## Secreted proteins in Vibrio campbellii BB120 culture supernatant under T3SS-inducing conditions (rows 1–157 of 314)

Vibrio campbellii is a marine bacterium and shrimp pathogen that uses a type III secretion system (T3SS) to inject effector proteins into host cells. Cultures of a LuxR-background strain were grown in high-salt LB with magnesium and the calcium chelator EGTA, since low calcium triggers T3SS secretion. The culture supernatant was filtered and its proteins precipitated for analysis. LuxR is the quorum-sensing master regulator, which controls T3SS gene expression in this species.

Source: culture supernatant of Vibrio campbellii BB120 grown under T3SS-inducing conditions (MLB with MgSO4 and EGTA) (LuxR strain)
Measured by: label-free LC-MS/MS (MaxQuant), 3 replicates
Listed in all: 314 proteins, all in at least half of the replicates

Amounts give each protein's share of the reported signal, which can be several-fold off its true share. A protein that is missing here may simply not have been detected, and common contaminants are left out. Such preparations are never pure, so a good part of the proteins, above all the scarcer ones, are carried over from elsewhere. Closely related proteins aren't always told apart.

1. gi|538264397 – polar flagellin FlaB; 72000 ppm
2. gi|538262765 – chitin-binding protein; 63000 ppm
3. gi|538264876 – hypothetical protein M892_02545; 54000 ppm
4. gi|538262508 – 5-nucleotidase; 52000 ppm
5. gi|538266864 – pullulanase; 48000 ppm
6. gi|538263960 – nuclease; 43000 ppm
7. gi|538266287 – chitinase; 42000 ppm
8. gi|2522667443 – B Chain B, GlcNAc-binding protei; 38000 ppm
9. gi|538263187 – negative regulator of flagellin synthesis protein FlgM (anti-sigma 28 factor); 37000 ppm
10. gi|538265091 – multidrug DMT transporter permease; 33000 ppm
11. gi|538265533 – elongation factor Tu; 29000 ppm
12. gi|156527849 – hypothetical protein VIBHAR_05027; 19000 ppm
13. gi|538264237 – membrane protein; 17000 ppm
14. gi|538262669 – membrane protein; 14000 ppm
15. gi|538265461 – acid phosphatase; 14000 ppm
16. gi|538264412 – polar flagellar hook-length control protein FliK; 13000 ppm
17. gi|538266292 – succinyl-CoA synthetase subunit alpha; 12000 ppm
18. gi|538267054 – hypothetical protein M892_19050; 12000 ppm
19. gi|538267503 – aminopeptidase VhpB; 11000 ppm
20. gi|538264877 – hypothetical protein M892_02550; 10000 ppm
21. gi|538264396 – polar flagellin FlaD; 9600 ppm
22. gi|538263737 – amino acid ABC transporter substrate-binding protein; 9200 ppm
23. gi|538263526 – C4-dicarboxylate ABC transporter substrate-binding protein; 8500 ppm
24. gi|538267441 – hypothetical protein M892_23265; 8500 ppm
25. gi|538267751 – peptidase; 8400 ppm
26. gi|538264754 – hemagglutinin; 8400 ppm
27. gi|538266841 – thermolabile hemolysin; 8400 ppm
28. gi|538263173 – polar flagellin FlaC; 8200 ppm
29. gi|538264272 – elongation factor P; 7800 ppm
30. gi|538263175 – polar flagellar hook-associated protein FlgK; 7000 ppm
31. gi|538263336 – peroxidase; 6600 ppm
32. gi|538264399 – flagellar capping protein FliD; 6400 ppm
33. gi|538265562 – hypothetical protein M892_13055; 5800 ppm
34. gi|538262536 – hypothetical protein M892_00375; 5600 ppm
35. gi|538263285 – molecular chaperone DnaK; 5500 ppm
36. gi|538266675 – azurin; 5400 ppm
37. gi|538266367 – hypothetical protein M892_23030; 5100 ppm
38. gi|538265093 – hypothetical protein M892_04600; 5100 ppm
39. gi|538262943 – alanine dehydrogenase; 4800 ppm
40. gi|538263180 – polar flagellar hook protein FlgE; 4800 ppm
41. gi|538263174 – polar flagellar hook-associated protein FlgL; 4800 ppm
42. gi|538263170 – PTS glucose transporter subunit IIA; 4800 ppm
43. gi|538263127 – malate--CoA ligase subunit beta; 4800 ppm
44. gi|538263524 – malate dehydrogenase; 4200 ppm
45. gi|754306338 – immunoglobulin-like domain-containing protein; 3900 ppm
46. gi|538267754 – hypothetical protein M892_27370; 3800 ppm
47. gi|538267480 – hypothetical protein M892_23735; 3700 ppm
48. gi|538263522 – 50S ribosomal protein L21; 3600 ppm
49. gi|538266647 – sugar ABC transporter substrate-binding protein; 3600 ppm
50. gi|538266745 – hypothetical protein M892_26070; 3600 ppm
51. gi|538264640 – hcalcium-binding protein; 3300 ppm
52. gi|538263560 – DNA-directed RNA polymerase subunit alpha; 3200 ppm
53. gi|538263919 – molecular chaperone GroEL; 3000 ppm
54. gi|538264192 – pyruvate dehydrogenase; 2900 ppm
55. gi|538264194 – dihydrolipoamide dehydrogenase; 2900 ppm
56. gi|538266337 – LysR family transcripitonal regulator; 2900 ppm
57. gi|538263128 – dihydrolipoamide succinyltransferase; 2800 ppm
58. gi|538263089 – trigger factor; 2700 ppm
59. gi|538264346 – endo-1,4-D-glucanase; 2700 ppm
60. gi|538263875 – 50S ribosomal protein L7/L12; 2600 ppm
61. gi|538265563 – dehydrogenase; 2400 ppm
62. gi|538263457 – 30S ribosomal protein S9; 2400 ppm
63. gi|538267504 – zinc metalloprotease VhpA; 2300 ppm
64. gi|538263126 – succinyl-CoA synthetase subunit alpha; 2200 ppm
65. gi|538264166 – recombinase RecA; 2100 ppm
66. gi|538263569 – 50S ribosomal protein L6; 2100 ppm
67. gi|538263181 – polar flagellar basal body rod modification protein FlgD; 2100 ppm
68. gi|538263584 – 50S ribosomal protein L3; 2000 ppm
69. gi|542102152 – aminotransferase class V-fold PLP-dependent enzyme; 2000 ppm
70. gi|538263874 – 50S ribosomal protein L1; 2000 ppm
71. gi|538263581 – 50S ribosomal protein L2; 2000 ppm
72. gi|538264250 – polynucleotide phosphorylase/polyadenylase; 1900 ppm
73. gi|538264291 – glycerophosphodiester phosphodiesterase; 1900 ppm, seen in 2 of 3
74. gi|538264014 – 50S ribosomal protein L9; 1900 ppm
75. gi|538263660 – phosphoenolpyruvate carboxykinase; 1800 ppm
76. gi|538266709 – purine nucleoside phosphorylase; 1800 ppm
77. gi|538267787 – hypothetical protein M892_27615; 1800 ppm
78. gi|538263876 – DNA-directed RNA polymerase subunit beta; 1700 ppm
79. gi|538265186 – hypothetical protein M892_05375; 1700 ppm
80. gi|538263022 – ABC transporter substrate-binding protein; 1700 ppm
81. gi|538264484 – hypothetical protein M892_15755; 1700 ppm
82. gi|538264193 – dihydrolipoamide acetyltransferase; 1700 ppm
83. gi|538265546 – MSHA pilin protein MshA; 1700 ppm
84. gi|538265066 – T3SS/putative translocator protein VopD1; 1600 ppm
85. gi|538263567 – 30S ribosomal protein S5; 1600 ppm
86. gi|538263885 – transcriptional regulator; 1600 ppm
87. gi|538265122 – hypothetical protein M892_04745; 1600 ppm
88. gi|538264156 – enolase; 1600 ppm
89. gi|538264561 – acyl carrier protein; 1500 ppm
90. gi|538267320 – peptidase; 1500 ppm
91. gi|538263568 – 50S ribosomal protein L18; 1500 ppm
92. gi|538263458 – 50S ribosomal protein L13; 1500 ppm
93. gi|538263583 – 50S ribosomal protein L4; 1500 ppm
94. gi|538264125 – fructose-bisphosphate aldolase; 1400 ppm
95. gi|538266147 – transketolase; 1400 ppm
96. gi|538263561 – 30S ribosomal protein S4; 1400 ppm
97. gi|538264489 – glyceraldehyde-3-phosphate dehydrogenase; 1300 ppm
98. gi|538264142 – anti-sigma E factor; 1300 ppm
99. gi|538263873 – 50S ribosomal protein L11; 1300 ppm
100. gi|538263086 – transcriptional regulator; 1300 ppm
101. gi|538265156 – hypothetical protein M892_04920; 1300 ppm
102. gi|538264770 – aerolysin; 1200 ppm
103. gi|538263985 – 30S ribosomal protein S7; 1200 ppm
104. gi|538265268 – hypothetical protein M892_06695; 1200 ppm
105. gi|538265795 – hypothetical protein M892_16990; 1200 ppm
106. gi|538263918 – co-chaperonin GroES; 1200 ppm
107. gi|538265111 – hypothetical protein M892_04690; 1100 ppm
108. gi|538264211 – bifunctional aconitate hydratase 2/2-methylisocitrate dehydratase; 1100 ppm
109. gi|538266568 – glyceraldehyde-3-phosphate dehydrogenase; 1100 ppm
110. gi|538263586 – 50S ribosomal protein L31; 1100 ppm
111. gi|538266148 – transaldolase; 1100 ppm
112. gi|538263710 – cytochrome C; 1100 ppm, seen in 2 of 3
113. gi|538263594 – septal ring assembly protein ZapB; 1100 ppm
114. gi|538263877 – DNA-directed RNA polymerase subunit beta; 1100 ppm
115. gi|538264286 – glycerol-3-phosphate dehydrogenase; 990 ppm, seen in 2 of 3
116. gi|538266526 – RNA chaperone/anti-terminator; 950 ppm
117. gi|538262921 – DNA-binding protein; 930 ppm
118. gi|538265550 – putative protein MshQ; 920 ppm, seen in 2 of 3
119. gi|538263576 – 50S ribosomal protein L29; 920 ppm
120. gi|538262877 – hypothetical protein M892_03735; 910 ppm, seen in 2 of 3
121. gi|754305989 – ABC transporter substrate-binding protein; 870 ppm
122. gi|538264012 – 30S ribosomal protein S6; 870 ppm
123. gi|166977686 – Protein-export protein S; 870 ppm
124. gi|538264265 – deoxyribose-phosphate aldolase; 850 ppm, seen in 2 of 3
125. gi|538267585 – hypothetical protein M892_25390; 840 ppm, seen in 2 of 3
126. gi|538263486 – 30S ribosomal protein S21; 840 ppm, seen in 2 of 3
127. gi|542101973 – prolyl oligopeptidase family serine peptidase; 840 ppm
128. gi|538263675 – cytochrome C; 830 ppm
129. gi|538263984 – 30S ribosomal protein S12; 830 ppm
130. gi|538265069 – T3SS/putative V antigen VcrV1; 770 ppm
131. gi|538262854 – hypothetical protein M892_03480; 770 ppm
132. gi|538266865 – endonuclease I; 760 ppm, seen in 2 of 3
133. gi|166223309 – Serine--tRNA lig; 760 ppm
134. gi|538267064 – hypothetical protein M892_19210; 760 ppm
135. gi|538264267 – purine nucleoside phosphorylase; 750 ppm
136. gi|538266741 – hypothetical protein M892_26030; 740 ppm
137. gi|538266899 – pyrroline-5-carboxylate dehydrogenase; 730 ppm
138. gi|538264162 – membrane protein; 720 ppm
139. gi|538263025 – keto-acid formate acetyltransferase; 700 ppm
140. gi|538266857 – copper metallochaperone; 700 ppm
141. gi|538263909 – aspartate ammonia-lyase; 700 ppm
142. gi|538264184 – 50S ribosomal protein L19; 690 ppm
143. gi|538263431 – preprotein translocase subunit SecA; 670 ppm, seen in 2 of 3
144. gi|538265077 – T3SS/outer membrane regulator VopN1; 670 ppm
145. gi|538262623 – C4-dicarboxylate ABC transporter substrate-binding protein; 660 ppm
146. gi|538265932 – L-cysteine desulfhydrase; 660 ppm
147. gi|538266206 – hypothetical protein M892_21330; 630 ppm
148. gi|538265600 – thymidine phosphorylase; 620 ppm
149. gi|538264181 – 30S ribosomal protein S16; 620 ppm, seen in 2 of 3
150. gi|538265101 – T3SS/apparatus needle protein VscF1; 620 ppm
151. gi|538263129 – 2-oxoglutarate dehydrogenase E1; 610 ppm
152. gi|538264538 – acetate kinase; 600 ppm
153. gi|538263131 – succinate dehydrogenase flavoprotein subunit; 600 ppm
154. gi|501077110 – M66 family metalloprotease; 600 ppm
155. gi|538262533 – hypothetical protein M892_00355; 580 ppm
156. gi|538266846 – copper sensitivity protein ScsC; 570 ppm, seen in 2 of 3
157. gi|538266379 – hypothetical protein M892_23120; 570 ppm

Flagellar components rank prominently, including the flagellins FlaB, FlaC and FlaD, the anti-sigma factor FlgM, hook proteins and the cap FliD, as do secreted hydrolases such as chitinase, pullulanase, a nuclease, aminopeptidase VhpB and a thermolabile hemolysin, along with a chitin-binding protein. Cytoplasmic proteins such as elongation factor Tu, DnaK and ribosomal proteins also appear, most likely released by some cell lysis. Values are each protein's share of the total signal, not absolute amounts.